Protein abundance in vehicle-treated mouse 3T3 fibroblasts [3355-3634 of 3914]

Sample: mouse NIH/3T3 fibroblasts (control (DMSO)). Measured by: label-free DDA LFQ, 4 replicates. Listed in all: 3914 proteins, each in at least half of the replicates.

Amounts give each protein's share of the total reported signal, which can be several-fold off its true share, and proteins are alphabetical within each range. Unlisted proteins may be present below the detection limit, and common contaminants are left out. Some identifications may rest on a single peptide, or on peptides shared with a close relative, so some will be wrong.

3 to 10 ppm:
Symbol	Accession	Name
Aasdhppt	Q9CQF6	L-aminoadipate-semialdehyde dehydrogenase-phosphopantetheinyl transferase
Abhd5	Q9DBL9	1-acylglycerol-3-phosphate O-acyltransferase ABHD5
Acbd5	Q5XG73	Acyl-CoA-binding domain-containing protein 5
Ackr3	P56485	Atypical chemokine receptor 3
Acox1	Q9R0H0	Peroxisomal acyl-coenzyme A oxidase 1
Acp6	Q8BP40	Lysophosphatidic acid phosphatase type 6
Acy3	Q91XE4	N-acyl-aromatic-L-amino acid amidohydrolase (carboxylate-forming)
Adat2	Q6P6J0	tRNA-specific adenosine deaminase 2
Aen	Q9CZI9	Apoptosis-enhancing nuclease
Afg2a/Katnal2	Q3UMC0	ATPase family gene 2 protein homolog A
Aftph	Q80WT5	Aftiphilin
Agap1	Q8BXK8	Arf-GAP with GTPase, ANK repeat and PH domain-containing protein 1
Agfg2	Q80WC7	Arf-GAP domain and FG repeat-containing protein 2
Aifm2	Q8BUE4	Ferroptosis suppressor protein 1
Akt1s1	Q9D1F4	Proline-rich AKT1 substrate 1
Alg1	Q921Q3	Chitobiosyldiphosphodolichol beta-mannosyltransferase
Alg2	Q9DBE8	Alpha-1,3/1,6-mannosyltransferase ALG2
Anapc5	Q8BTZ4	Anaphase-promoting complex subunit 5
Ankrd44	B2RXR6	Serine/threonine-protein phosphatase 6 regulatory ankyrin repeat subunit B
Ankrd52	Q8BTI7	Serine/threonine-protein phosphatase 6 regulatory ankyrin repeat subunit C
App	P12023	Amyloid-beta precursor protein
Arhgap10	Q6Y5D8	Rho GTPase-activating protein 10
Arhgef12	Q8R4H2	Rho guanine nucleotide exchange factor 12
Arsa	P50428	Arylsulfatase A
Ascc2	Q91WR3	Activating signal cointegrator 1 complex subunit 2
Atg7	Q9D906	Ubiquitin-like modifier-activating enzyme ATG7
Atp2b4	Q6Q477	Plasma membrane calcium-transporting ATPase 4
Atpaf2	Q91YY4	ATP synthase mitochondrial F1 complex assembly factor 2
Bcl2l1	Q64373	Bcl-2-like protein 1
Bptf	E9Q6A7	Bromodomain PHD finger transcription factor
Brd7	O88665	Bromodomain-containing protein 7
Bud23	Q9CY21	18S rRNA (guanine-N(7))-methyltransferase
Cacul1	Q8R0X2	CDK2-associated and cullin domain-containing protein 1
Camsap2	Q8C1B1	Calmodulin-regulated spectrin-associated protein 2
Carmil1	Q6EDY6	F-actin-uncapping protein LRRC16A
Casp7	P97864	Caspase-7
Cbfb	Q08024	Core-binding factor subunit beta
Cbr4	Q91VT4	3-oxoacyl-[acyl-carrier-protein] reductase
Ccdc137	Q8R0K4	Coiled-coil domain-containing protein 137
Ccdc22	Q9JIG7	Coiled-coil domain-containing protein 22
Ccnd1	P25322	G1/S-specific cyclin-D1
Ccnt1	Q9QWV9	Cyclin-T1
Cdc27	A2A6Q5	Cell division cycle protein 27 homolog
Cdk12/Cdk15/Cdk13	Q14AX6	Cyclin-dependent kinase 12
Cdk14	O35495	Cyclin-dependent kinase 14
Cdkn2c	Q60772	Cyclin-dependent kinase 4 inhibitor C
Chd1/Chd2/Chd6	P40201	Chromodomain-helicase-DNA-binding protein 1
Chid1	Q922Q9	Chitinase domain-containing protein 1
Chmp1b2/Chmp1b1	Q9CQD4	Charged multivesicular body protein 1B2
Chp1	P61022	Calcineurin B homologous protein 1
Ckap2	Q3V1H1	Cytoskeleton-associated protein 2
Cmc2	Q8K199	COX assembly mitochondrial protein 2 homolog
Cnot11	Q9CWN7	CCR4-NOT transcription complex subunit 11
Cog6	Q8R3I3	Conserved oligomeric Golgi complex subunit 6
Commd1	Q8K4M5	COMM domain-containing protein 1
Commd6	Q3V4B5	COMM domain-containing protein 6
Commd7	Q8BG94	COMM domain-containing protein 7
Cox19	Q8K0C8	Cytochrome c oxidase assembly protein COX19
Cpe	Q00493	Carboxypeptidase E
Cpne2/Cpne9/Cpne6/…	P59108	Copine-2
Cpq	Q9WVJ3	Carboxypeptidase Q
Ctr9	Q62018	RNA polymerase-associated protein CTR9 homolog
Cux1	P53564	Homeobox protein cut-like 1
Cyth3/Cyth2/Cyth1	O08967	Cytohesin-3
Dars2	Q8BIP0	Aspartate--tRNA ligase, mitochondrial
Dbr1	Q923B1	Lariat debranching enzyme
Dcaf1	Q80TR8	DDB1- and CUL4-associated factor 1
Dcaf8	Q8N7N5	DDB1- and CUL4-associated factor 8
Ddx49	Q4FZF3	Probable ATP-dependent RNA helicase DDX49
Ddx51	Q6P9R1	ATP-dependent RNA helicase DDX51
Dhx33	Q80VY9	ATP-dependent RNA helicase DHX33
Dhx8	A2A4P0	ATP-dependent RNA helicase DHX8
Dipk2a	Q3USZ8	Divergent protein kinase domain 2A
Dmap1	Q9JI44	DNA methyltransferase 1-associated protein 1
Dpy19l1	A6X919	Protein C-mannosyl-transferase DPY19L1
Dpy30	Q99LT0	Protein dpy-30 homolog
Dtd1	Q9DD18	D-aminoacyl-tRNA deacylase 1
Dusp22	Q99N11	Dual specificity protein phosphatase 22
Echdc1	Q9D9V3	Ethylmalonyl-CoA decarboxylase
Eef2k	O08796	Eukaryotic elongation factor 2 kinase
Efr3a	Q8BG67	Protein EFR3 homolog A
Emc3	Q99KI3	ER membrane protein complex subunit 3
Ensa	P60840	Alpha-endosulfine
Ergic3	Q9CQE7	Endoplasmic reticulum-Golgi intermediate compartment protein 3
Etnk1	Q9D4V0	Ethanolamine kinase 1
Exoc5	Q3TPX4	Exocyst complex component 5
Exoc6b	A6H5Z3	Exocyst complex component 6B
Fadd	Q61160	FAS-associated death domain protein
Fam177a1	Q8BR63	Protein FAM177A1
Fam20b	Q8VCS3	Glycosaminoglycan xylosylkinase
Fam210a	Q8BGY7	Protein FAM210A
Fastkd5	Q7TMV3	FAST kinase domain-containing protein 5, mitochondrial
Fbxo22	Q78JE5	F-box only protein 22
Fhod1	Q6P9Q4	FH1/FH2 domain-containing protein 1
Filip1l	Q6P6L0	Filamin A-interacting protein 1-like
Fn3krp	Q8K274	Ketosamine-3-kinase
Fndc3a	Q8BX90	Fibronectin type-III domain-containing protein 3A
Foxk1/Foxk2	P42128	Forkhead box protein K1
Gcsh	Q91WK5	Glycine cleavage system H protein, mitochondrial
Gemin6	Q9CX53	Gem-associated protein 6
Gfpt2	Q9Z2Z9	Glutamine--fructose-6-phosphate aminotransferase [isomerizing] 2
Ggps1	Q9WTN0	Geranylgeranyl pyrophosphate synthase
Ghdc	Q99J23	GH3 domain-containing protein
Git1	Q68FF6	ARF GTPase-activating protein GIT1
Gja1	P23242	Gap junction alpha-1 protein
Gk/Gk2	Q64516	Glycerol kinase
Golga5	Q9QYE6	Golgin subfamily A member 5
Gosr1	O88630	Golgi SNAP receptor complex member 1
Gpatch11	Q3UFS4	G patch domain-containing protein 11
Gstt3	Q99L20	Glutathione S-transferase theta-3
Gtf3c3	Q3TMP1	General transcription factor IIIC, polypeptide 3
Gulp1	Q8K2A1	PTB domain-containing engulfment adapter protein 1
Hars2	Q99KK9	Histidine--tRNA ligase, mitochondrial
Haus4	Q8BFT2	HAUS augmin-like complex subunit 4
Haus6	Q6NV99	HAUS augmin-like complex, subunit 6
Hax1	O35387	HCLS1-associated protein X-1
Hdhd2	Q3UGR5	Haloacid dehalogenase-like hydrolase domain-containing protein 2
Hspa2	P17156	Heat shock-related 70 kDa protein 2
Hspbap1	Q8BK58	HSPB1-associated protein 1
Ift22	Q9DAI2	Intraflagellar transport protein 22 homolog
Inppl1	Q6P549	Phosphatidylinositol 3,4,5-trisphosphate 5-phosphatase 2
Ints14	Q8R3P6	Integrator complex subunit 14
Ints6	Q6PCM2	Integrator complex subunit 6
Ints7	Q7TQK1	Integrator complex subunit 7
Irf2bp2	E9Q1P8	Interferon regulatory factor 2-binding protein 2
Itprid2	Q922B9	Protein ITPRID2
Itsn1	Q9Z0R4	Intersectin-1
Jmjd1c	Q69ZK6	Probable JmjC domain-containing histone demethylation protein 2C
Jun/Jund	P05627	Transcription factor Jun
Kat7	Q5SVQ0	Histone acetyltransferase KAT7
Kdm2a	P59997	Lysine-specific demethylase 2A
Keap1	Q9Z2X8	Kelch-like ECH-associated protein 1
Kif13a/Kif16b	Q9EQW7	Kinesin-like protein KIF13A
Kifc1	Q9QWT9	Kinesin-like protein KIFC1
Kti12	Q9D1R2	Protein KTI12 homolog
Lrrc57	Q9D1G5	Leucine-rich repeat-containing protein 57
Mak16	Q8BGS0	Protein MAK16 homolog
Malsu1	Q9CWV0	Mitochondrial assembly of ribosomal large subunit protein 1
Mapkap1	Q8BKH7	Target of rapamycin complex 2 subunit MAPKAP1
Med8	Q9D7W5	Mediator of RNA polymerase II transcription subunit 8
Micall2/Micall1	Q3TN34	MICAL-like protein 2
Mlf2	Q99KX1	Myeloid leukemia factor 2
Morf4l2	Q9R0Q4	Mortality factor 4-like protein 2
Mrm3	Q5ND52	rRNA methyltransferase 3, mitochondrial
Mrpl16	Q99N93	Large ribosomal subunit protein uL16m
Mrpl3	Q99N95	Large ribosomal subunit protein uL3m
Mrpl41	Q9CQN7	Large ribosomal subunit protein mL41
Mrpl43	Q99N89	Large ribosomal subunit protein mL43
Mrpl47	Q8K2Y7	Large ribosomal subunit protein uL29m
Mrps2	Q924T2	Small ribosomal subunit protein uS2m
Msra	Q9D6Y7	Mitochondrial peptide methionine sulfoxide reductase
Mvd	Q99JF5	Diphosphomevalonate decarboxylase
Myo1d/Myo1g	Q5SYD0	Unconventional myosin-Id
Naa30	Q8CES0	N-alpha-acetyltransferase 30
Nab2	Q61127	NGFI-A-binding protein 2
Nagpa	Q8BJ48	N-acetylglucosamine-1-phosphodiester alpha-N-acetylglucosaminidase
Naxd	Q9CZ42	ATP-dependent (S)-NAD(P)H-hydrate dehydratase
Nbas	E9Q411	Neuroblastoma amplified sequence
Nf1	Q04690	Neurofibromin
Nfix	P70257	Nuclear factor 1 X-type
Nipbl	Q6KCD5	Nipped-B-like protein
Nit1	Q8VDK1	Deaminated glutathione amidase
Noa1	Q9JJG9	Nitric oxide-associated protein 1
Nr2c2ap	Q3TV70	Nuclear receptor 2C2-associated protein
Nsun4	Q9CZ57	5-cytosine rRNA methyltransferase NSUN4
Ntan1	Q64311	Protein N-terminal asparagine amidohydrolase
Osbpl2	Q8BX94	Oxysterol-binding protein-related protein 2
Pard3	Q99NH2	Partitioning defective 3 homolog
Pask	Q8CEE6	PAS domain-containing serine/threonine-protein kinase
Phf3	B2RQG2	PHD finger protein 3
Phldb2	Q8K1N2	Pleckstrin homology-like domain family B member 2
Pi4k2a	Q2TBE6	Phosphatidylinositol 4-kinase type 2-alpha
Pias1/Pias2	O88907	E3 SUMO-protein ligase PIAS1
Pik3cb	Q8BTI9	Phosphatidylinositol 4,5-bisphosphate 3-kinase catalytic subunit beta isoform
Pik3r1	P26450	Phosphatidylinositol 3-kinase regulatory subunit alpha
Pja2	Q80U04	E3 ubiquitin-protein ligase Praja-2
Pmf1	Q9CPV5	Polyamine-modulated factor 1
Polr1b	P70700	DNA-directed RNA polymerase I subunit RPA2
Pon2	Q62086	Serum paraoxonase/arylesterase 2
Pou2f1	P25425	POU domain, class 2, transcription factor 1
Ppfia2	Q8BSS9	Liprin-alpha-2
Ppif	Q99KR7	Peptidyl-prolyl cis-trans isomerase F, mitochondrial
Ppp1r10	Q80W00	Serine/threonine-protein phosphatase 1 regulatory subunit 10
Ppp4r3b	Q922R5	Serine/threonine-protein phosphatase 4 regulatory subunit 3B
Prcc	Q9EQC8	Papillary Renal Cell carcinoma (Translocation-associated)
Procr	Q64695	Endothelial protein C receptor
Ptar1	A0A494B9V8	Protein prenyltransferase alpha subunit repeat containing 1
Ptpra	P18052	Receptor-type tyrosine-protein phosphatase alpha
Pum2	Q80U58	Pumilio homolog 2
Rab3ip	Q68EF0	Rab-3A-interacting protein
Racgap1	Q9WVM1	Rac GTPase-activating protein 1
Raph1	F2Z3U3	Ras association (RalGDS/AF-6) and pleckstrin homology domains 1
Rbm4/Rbm4b	Q8C7Q4	RNA-binding protein 4
Rbp1	Q00915	Retinol-binding protein 1
Rcor1/Rcor3	Q8CFE3	REST corepressor 1
Rhox5	P52651	Homeobox protein Rhox5
Ring1	O35730	E3 ubiquitin-protein ligase RING1
Rmdn3	Q3UJU9	Regulator of microtubule dynamics protein 3
Rnf20	Q5DTM8	E3 ubiquitin-protein ligase BRE1A
Rpp40	Q8R1F9	Ribonuclease P protein subunit p40
Rprd1a	Q8VDS4	Regulation of nuclear pre-mRNA domain-containing protein 1A
Rps19bp1	Q8C6B9	Active regulator of SIRT1
Rsf1	E9PWW9	Remodeling and spacing factor 1
Rwdd4	Q9CPR1	RWD domain-containing protein 4
Samd4a	Q8CBY1	Protein Smaug homolog 1
Scamp1	Q8K021	Secretory carrier-associated membrane protein 1
Scarb1	Q61009	Scavenger receptor class B member 1
Sccpdh	Q8R127	Saccharopine dehydrogenase-like oxidoreductase
Sde2	Q8K1J5	Splicing regulator SDE2
Sdhaf2	Q8C6I2	Succinate dehydrogenase assembly factor 2, mitochondrial
Sec16a	E9QAT4	Protein transport protein Sec16A
Selenof	Q9ERR7	Selenoprotein F
Sh3pxd2a	O89032	SH3 and PX domain-containing protein 2A
Slc27a4	Q91VE0	Long-chain fatty acid transport protein 4
Slc33a1	Q99J27	Acetyl-coenzyme A transporter 1
Slc35b2	Q91ZN5	Adenosine 3'-phospho 5'-phosphosulfate transporter 1
Slc35f6	Q8VE96	Solute carrier family 35 member F6
Slc38a10	Q5I012	Solute carrier family 38 member 10
Slc6a6	O35316	Sodium- and chloride-dependent taurine transporter
Smad5/Smad1	P97454	Mothers against decapentaplegic homolog 5
Smap2	Q7TN29	Stromal membrane-associated protein 2
Smg8	Q8VE18	Nonsense-mediated mRNA decay factor SMG8
Smn1	P97801	Survival motor neuron protein
Sp3	O70494	Transcription factor Sp3
Spc25	Q3UA16	Kinetochore protein Spc25
Spryd7	Q3TFQ1	SPRY domain-containing protein 7
Sptlc1	O35704	Serine palmitoyltransferase 1
Sptlc2	P97363	Serine palmitoyltransferase 2
Sra1	Q80VJ2	Steroid receptor RNA activator 1
Ss18	Q62280	Protein SSXT
Stambpl1	Q76N33	AMSH-like protease
Stk38	Q91VJ4	Serine/threonine-protein kinase 38
Ston1	Q8CDJ8	Stonin-1
Syf2	Q9D198	Pre-mRNA-splicing factor SYF2
Tab1	Q8CF89	TGF-beta-activated kinase 1 and MAP3K7-binding protein 1
Tacc1	Q6Y685	Transforming acidic coiled-coil-containing protein 1
Tamm41	Q3TUH1	Phosphatidate cytidylyltransferase, mitochondrial
Tatdn1	Q6P8M1	Deoxyribonuclease TATDN1
Tax1bp1	Q3UKC1	Tax1-binding protein 1 homolog
Tbc1d10a	P58802	TBC1 domain family member 10A
Timeless	Q9R1X4	Protein timeless homolog
Tm9sf1	Q9DBU0	Transmembrane 9 superfamily member 1
Tmem209	Q8BRG8	Transmembrane protein 209
Tmem30a	Q8VEK0	Cell cycle control protein 50A
Toe1	Q9D2E2	Target of EGR1 protein 1
Tox4/Tox3/Tox	Q8BU11	TOX high mobility group box family member 4
Tpx2	A2APB8	Targeting protein for Xklp2
Trappc5	Q9CQA1	Trafficking protein particle complex subunit 5
Trim33	Q99PP7	E3 ubiquitin-protein ligase TRIM33
Trim56	Q80VI1	E3 ubiquitin-protein ligase TRIM56
Trmt1l	A2RSY6	tRNA (guanine(27)-N(2))-dimethyltransferase
Trpc4ap	Q9JLV2	Short transient receptor potential channel 4-associated protein
Tsen15	Q8R3W5	tRNA-splicing endonuclease subunit Sen15
Tspan31	Q9CQ88	Tetraspanin-31
Ttc33	Q9D6K7	Tetratricopeptide repeat protein 33
Ube2a	Q9Z255	Ubiquitin-conjugating enzyme E2 A
Ube2f	Q9CY34	NEDD8-conjugating enzyme UBE2F
Uimc1	Q5U5Q9	BRCA1-A complex subunit RAP80
Utp18	Q5SSI6	U3 small nucleolar RNA-associated protein 18 homolog
Utp4	Q8R2N2	U3 small nucleolar RNA-associated protein 4 homolog
Vac14	Q80WQ2	Protein VAC14 homolog
Vdr	P48281	Vitamin D3 receptor
Virma	A2AIV2	Protein virilizer homolog
Vmp1	Q99KU0	Vacuole membrane protein 1
Vps33a	Q9D2N9	Vacuolar protein sorting-associated protein 33A
Vps45	P97390	Vacuolar protein sorting-associated protein 45
Vps51	Q3UVL4	Vacuolar protein sorting-associated protein 51 homolog
Vwa8	Q8CC88	von Willebrand factor A domain-containing protein 8
Wac	Q924H7	WW domain-containing adapter protein with coiled-coil
Wdfy1	E9Q4P1	WD repeat and FYVE domain-containing protein 1
Wdr33	Q8K4P0	pre-mRNA 3' end processing protein WDR33
Wfs1	P56695	Wolframin
Wiz	O88286	Protein Wiz
Yif1a	Q91XB7	Protein YIF1A
Ylpm1	Q9R0I7	YLP motif-containing protein 1
Yrdc	Q3U5F4	Threonylcarbamoyl-AMP synthase
Zc3h14	Q8BJ05	Zinc finger CCCH domain-containing protein 14
Zfand5	O88878	AN1-type zinc finger protein 5
Zfp36l2	P23949	mRNA decay activator protein ZFP36L2
Zfpl1	Q9DB43	Zinc finger protein-like 1